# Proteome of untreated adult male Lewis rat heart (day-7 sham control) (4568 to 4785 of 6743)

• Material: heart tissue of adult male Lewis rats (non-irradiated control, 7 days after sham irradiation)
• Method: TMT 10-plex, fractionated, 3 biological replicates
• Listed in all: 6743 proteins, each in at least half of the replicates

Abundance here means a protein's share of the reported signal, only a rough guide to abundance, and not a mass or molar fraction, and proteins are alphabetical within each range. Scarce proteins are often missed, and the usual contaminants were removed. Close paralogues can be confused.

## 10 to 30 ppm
• Abcb4 (ATP-binding cassette, subfamily B (MDR/TAP), member 1B)
• Abhd1 (Protein ABHD1)
• Ace2 (Angiotensin-converting enzyme)
• Adal (Adenosine deaminase-like)
• Adcy9 (Adenylate cyclase 9)
• Aif1 (Allograft inflammatory factor 1)
• Aifm2 (Apoptosis-inducing factor, mitochondria-associated 2)
• Alox5 (Polyunsaturated fatty acid 5-lipoxygenase)
• Ano1 (Anoctamin)
• Ap1s2 (AP complex subunit sigma)
• Apobr (Apolipoprotein B receptor)
• Asb11 (Ankyrin repeat and SOCS box-containing 9)
• Atg16l1 (Autophagy-related 16-like 1)
• Atg3 (Ubiquitin-like-conjugating enzyme ATG3)
• Bcas3 (Bcas3 protein)
• C2cd5 (C2 calcium-dependent domain-containing 5)
• Capn5 (Calpain-5)
• Capn7 (Calpain 7)
• Cbl (Cbl proto-oncogene)
• Ccdc12 (Coiled-coil domain containing 12 (Predicted), isoform CRA_a)
• Ccdc43 (Coiled-coil domain-containing protein 43)
• Cdc27 (Cell division cycle protein 27 homolog)
• Cdc42ep1 (Cdc42 effector protein 1)
• Cep250 (Centrosomal protein 250)
• Cep68 (Centrosomal protein 68)
• Cers2 (Ceramide synthase 2)
• Cers4 (Ceramide synthase 4)
• Cinp (Cyclin-dependent kinase 2-interacting protein)
• Ckmt1 (Creatine kinase U-type, mitochondrial)
• Clcn7 (H(+)/Cl(-) exchange transporter 7)
• Clic2 (Chloride intracellular channel protein 2)
• Cnot9 (CCR4-NOT transcription complex subunit 9)
• Col4a6 (Collagen type IV alpha 6 chain)
• Crebbp (Histone lysine acetyltransferase CREBBP)
• Cryzl1 (Crystallin zeta-like 1)
• Cstf2 (Cleavage stimulation factor subunit 2)
• Ctps2 (CTP synthase 2)
• Cul9 (Cullin 9)
• Cuta (Protein CutA)
• Cyba (Cytochrome b-245 light chain)
• Dap (Death-associated protein 1)
• Dcaf1 (DDB1 and CUL4-associated factor 1)
• Ddhd2 (DDHD domain-containing 2)
• Ddx27 (DEAD-box helicase 27)
• Ddx50 (DExD-box helicase 50)
• Dennd6a (DENN domain-containing 6A)
• Dohh (Deoxyhypusine hydroxylase)
• Dym (Dymeclin)
• Eef2k (Eukaryotic elongation factor 2 kinase)
• Efnb1 (Ephrin B1, isoform CRA_a)
• Enoph1 (Enolase-phosphatase E1)
• ENSRNOG00000070810 (Ig-like domain-containing protein)
• Eral1 (GTPase Era, mitochondrial)
• Farp2 (FERM, ARH/RhoGEF and pleckstrin domain protein 2)
• Fbxo21 (F-box protein 21)
• Fcgrt (IgG receptor FcRn large subunit p51)
• Fgf13 (Fibroblast growth factor)
• Fuca1 (Fucosidase, alpha-L-1, tissue, isoform CRA_a)
• Gabpa (GA repeat binding protein, alpha (Predicted))
• Gbp5 (Guanylate-binding protein 5)
• Gemin4 (Gem (nuclear organelle)-associated protein 4)
• Gid8
• Gigyf1 (GRB10-interacting GYF protein 1)
• Glnd1 (Globin d1)
• Gnpda2 (Glucosamine-6-phosphate isomerase)
• Gorasp1 (Golgi reassembly-stacking protein 1)
• Gpihbp1 (Glycosylphosphatidylinositol-anchored high density lipoprotein-binding protein 1)
• Gpm6a (Neuronal membrane glycoprotein M6-a)
• Gsta6 (Glutathione S-transferase A6)
• H2afy2 (Core histone macro-H2A)
• Hecw2 (HECT, C2 and WW domain-containing E3 ubiquitin protein ligase 2)
• Hirip3 (HIRA interacting protein 3)
• Hmox1 (Heme oxygenase 1)
• Hnrnph2 (Heterogeneous nuclear ribonucleoprotein H2)
• ifitm3 (Interferon-induced transmembrane protein 3)
• Ikbkg (NF-kappa-B essential modulator)
• Ints3 (Integrator complex subunit 3)
• Ints5 (Integrator complex subunit 5)
• Ipo11 (Importin-11)
• Irgq (Immunity-related GTPase Q)
• Irs1 (Insulin receptor substrate 1)
• Isg15 (ISG15 ubiquitin-like modifier)
• Isoc2 (Isochorismatase domain-containing protein 2)
• Itfg2 (Integrin alpha FG-GAP repeat-containing 2)
• Itga8 (Integrin subunit alpha 8)
• Leo1 (RNA polymerase-associated protein LEO1)
• Lmf1 (Lipase maturation factor)
• LOC685619 (Similar to TP53-regulating kinase (p53-related protein kinase) (Nori-2))
• Lrrc1 (Leucine-rich repeat-containing 1)
• Lrsam1 (Leucine-rich repeat and sterile alpha motif-containing 1)
• Lss (Lanosterol synthase)
• Lysmd1 (LysM and putative peptidoglycan-binding domain-containing protein 1)
• Man1a2 (alpha-1,2-Mannosidase)
• Map4k5 (Mitogen-activated protein kinase kinase kinase kinase)
• Map7 (Microtubule-associated protein 7)
• Mcrip2 (MAPK-regulated co-repressor-interacting protein 2)
• Mfsd10 (Major facilitator superfamily domain-containing 10)
• Mindy1 (Ubiquitin carboxyl-terminal hydrolase MINDY-1)
• Mlkl (Mixed lineage kinase domain-like pseudokinase)
• Mmp2 (72 kDa type IV collagenase)
• Mocs1 (Molybdenum cofactor synthesis 1)
• Mocs2 (Molybdopterin synthase catalytic subunit)
• Mocs3 (Adenylyltransferase and sulfurtransferase MOCS3)
• Mpdu1 (Mannose-P-dolichol utilization defect 1)
• Myg1 (MYG1 exonuclease)
• Nav2 (Neuron navigator 2)
• Nhp2 (NHP2 ribonucleoprotein)
• Nmi (N-myc (And STAT) interactor)
• Nrbp1 (Nuclear receptor binding protein)
• Nrm (Nurim)
• Nudcd1 (NudC domain containing 1 (Predicted))
• Opcml (Opioid-binding protein/cell adhesion molecule)
• P01836 (Ig kappa chain C region, A allele)
• P3h1 (Prolyl 3-hydroxylase 1)
• P4ha2 (Prolyl 4-hydroxylase subunit alpha 2)
• Pcbp3 (Poly(rC)-binding protein 3)
• Pcbp4 (Poly(rC)-binding protein 4)
• Pcolce (Pcolce protein)
• Pdgfra (Platelet-derived growth factor receptor alpha)
• Pex7 (Peroxisomal biogenesis factor 7)
• Phf24 (PHD finger protein 24)
• Pikfyve (Phosphoinositide kinase, FYVE-type zinc finger-containing)
• Pip4k2a (Phosphatidylinositol 5-phosphate 4-kinase type-2 alpha)
• Plce1 (1-phosphatidylinositol 4,5-bisphosphate phosphodiesterase epsilon-1)
• Pltp (Phospholipid transfer protein)
• Polr3b (DNA-directed RNA polymerase subunit beta)
• Polr3c (DNA-directed RNA polymerase III subunit RPC3)
• Pom121 (Nuclear envelope pore membrane protein POM 121)
• Pomt2 (Protein-O-mannosyltransferase 2)
• Ppm1e (Protein phosphatase 1E)
• Ppp1r10 (Protein phosphatase 1, regulatory subunit 10)
• Ppp1r13b (Protein phosphatase 1, regulatory subunit 13B)
• Prcc (Papillary renal cell carcinoma (Translocation-associated) (Predicted))
• Prickle1 (Prickle-like 1 (Drosophila), isoform CRA_a)
• Prkab2 (5'-AMP-activated protein kinase subunit beta-2)
• Prmt9 (Protein arginine methyltransferase 9)
• Prpf38b (Pre-mRNA-splicing factor 38B)
• Ptdss1 (Phosphatidylserine synthase 1)
• Q5U2Q3 (Ester hydrolase C11orf54 homolog)
• R3hdm2 (R3H domain-containing 2)
• Rab31 (Ras-related protein Rab-31)
• Raf1 (RAF proto-oncogene serine/threonine-protein kinase)
• Rasa4 (RAS p21 protein activator 4)
• Rbm3 (RNA binding motif protein 3, isoform CRA_a)
• RGD1308134 (RCG33221, isoform CRA_c)
• RGD1311345 (Queuosine salvage protein)
• RGD735065 (Similar to GI:13385412-like protein splice form I)
• Rmc1 (WD repeat domain 98)
• Rmnd5a (Required for meiotic nuclear division 5 homolog A)
• Rnf25 (Ring finger protein 25)
• Rrp12 (Ribosomal RNA-processing 12 homolog)
• S1pr1 (Sphingosine 1-phosphate receptor 1)
• Safb2 (Scaffold attachment factor B2)
• Scrn1 (Secernin-1)
• Sdc2 (Syndecan)
• Selenot (Thioredoxin reductase-like selenoprotein T)
• Serhl2 (Serine hydrolase-like 2)
• Sirt1 (NAD-dependent protein deacetylase sirtuin-1)
• Slc25a36 (Solute carrier family 25 member 36)
• Slc39a10 (Solute carrier family 39 (Zinc transporter), member 10 (Predicted), isoform CRA_a)
• Slc4a1ap (Solute carrier family 4 member 1 adaptor protein)
• Slc4a7 (Sodium bicarbonate cotransporter 3)
• Slc9a9 (Sodium/hydrogen exchanger 9)
• Slco3a1 (Solute carrier organic anion transporter family member)
• Slu7 (Pre-mRNA-splicing factor SLU7)
• Smarcc1 (SWI/SNF-related, matrix-associated, actin-dependent regulator of chromatin, subfamily c, member 1)
• Smpdl3a (Cyclic GMP-AMP phosphodiesterase SMPDL3A)
• Snrk (SNF-related serine/threonine-protein kinase)
• Snx15 (Sorting nexin-15)
• Sp110 (Sp110 nuclear body protein)
• Spg20 (Spg20 protein)
• Srd5a3 (Polyprenal reductase)
• Sssca1 (Mammary tumor virus receptor 2, isoform CRA_a)
• ST7 (Suppression of tumorigenicity 7)
• Stat5b (Signal transducer and activator of transcription)
• Svip (Small VCP/p97-interacting protein)
• Syp (Synaptophysin)
• Syvn1 (Synovial apoptosis inhibitor 1, synoviolin, isoform CRA_b)
• Tax1bp3 (Tax1 (Human T-cell leukemia virus type I) binding protein 3, isoform CRA_a)
• Tbl3 (Transducin beta-like protein 3)
• Tcaim (T-cell activation inhibitor, mitochondrial)
• Tcf4 (Transcription factor 4)
• Tex10 (Testis expressed gene 10 (Predicted))
• Tex264 (Testis expressed gene 264 homolog (Mouse), isoform CRA_a)
• Thoc3 (THO complex 3)
• Thy1 (Thy-1 membrane glycoprotein)
• Timm22 (Mitochondrial import inner membrane translocase subunit Tim22)
• Tmed1 (Transmembrane emp24 domain-containing protein 1)
• Tmem141 (Transmembrane protein 141)
• Tmem161b (Transmembrane protein 161B)
• Tmem47 (Similar to transmembrane 4 superfamily member 10 (Predicted))
• Tnip1 (RCG35421, isoform CRA_b)
• Tp53i11 (Tumor protein p53-inducible protein 11)
• Trip6 (LOC686323 protein)
• Trub2 (Pseudouridylate synthase TRUB2, mitochondrial)
• Tsc22d1 (TSC22 domain family protein 1)
• TSN3 (Tensin3)
• Ube2j2 (Similar to Ubc6p homolog, isoform CRA_b)
• Ube3b (Ubiquitin protein ligase E3B)
• Ublcp1 (Ubiquitin-like domain-containing CTD phosphatase 1)
• Ushbp1 (Harmonin-binding protein USHBP1)
• Vps37a (Similar to DNA segment, Chr 8, ERATO Doi 531, expressed, isoform CRA_c)
• Vps8 (VPS8 CORVET complex subunit)
• Wdr11 (WD repeat domain 11)
• Wdr47 (WD repeat domain 47)
• Wdsub1 (WD repeat, SAM and U-box domain-containing protein 1)
• Wls (Protein wntless homolog)
• Wwc3 (WWC family member 3)
• Ybx3 (Y-box-binding protein 3)
• Yipf5 (Ac2-256)
• Zc3h7b (Zinc finger CCCH-type-containing 7B)
• Zc3hav1 (Zinc finger CCCH-type antiviral protein 1)
• Zdhhc17 (Palmitoyltransferase ZDHHC17)
• Zer1 (Zyg-11-related, cell cycle regulator)
• Zfp207 (RCG33491, isoform CRA_b)
• Zfp36l1 (mRNA decay activator protein ZFP36L1)
• Zfp598 (Zinc finger protein 598)
• Zfpl1 (RCG47159, isoform CRA_a)